Title: Azathioprine versus no drug in spent medium of a Veillonella parvula SKV38 pucD mutant, positive-mode HILIC

Veillonella parvula is a gut anaerobe linked to inflammatory bowel disease. Here a pucD insertion mutant, which disrupts a gene of the bacterium's purine-degradation pathway, was grown in a complex yeast extract and casitone medium with nitrate, with or without 20 µM azathioprine. Azathioprine is a thiopurine prodrug for IBD that is converted to 6-mercaptopurine. Spent medium was profiled by positive-mode HILIC LC-MS.

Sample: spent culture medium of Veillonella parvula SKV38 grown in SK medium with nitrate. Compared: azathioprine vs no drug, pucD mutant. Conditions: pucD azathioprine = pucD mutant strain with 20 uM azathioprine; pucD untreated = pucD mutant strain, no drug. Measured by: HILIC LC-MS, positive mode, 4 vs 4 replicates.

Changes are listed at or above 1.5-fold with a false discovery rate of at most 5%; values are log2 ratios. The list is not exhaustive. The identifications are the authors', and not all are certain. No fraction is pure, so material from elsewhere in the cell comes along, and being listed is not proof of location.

Of 137 compounds compared, 2 were higher and none lower in “pucD azathioprine” than in “pucD untreated”.

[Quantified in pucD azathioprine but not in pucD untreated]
• 6-Mercaptopurine  4/4 replicates
• Azathioprine  4/4 replicates

Azathioprine and its product 6-mercaptopurine distinguished treated medium.